Title: Macaca mulatta Phosphatidylinositol-4-phosphate 5-kinase type 1 gamma (PIP5K1C)

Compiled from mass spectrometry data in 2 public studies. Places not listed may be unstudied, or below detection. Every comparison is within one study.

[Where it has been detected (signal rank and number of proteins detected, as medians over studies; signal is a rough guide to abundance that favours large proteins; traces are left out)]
- heart — rank 620 of 3300 (1 study)
- hippocampus — rank 990 of 5800 (1 study)
- supramarginal gyrus — rank 1200 of 6200 (1 study)
- superior temporal gyrus — rank 1200 of 6000 (1 study)
- frontal pole — rank 1300 of 6000 (1 study)
- entorhinal cortex — rank 700 of 1300 (1 study)
- primary visual cortex — rank 760 of 1200 (1 study)
- hypothalamus — rank 1800 of 6100 (1 study)
- aortic arch — rank 3100 of 4800 (1 study)
- fallopian tube — rank 4400 of 6400 (1 study)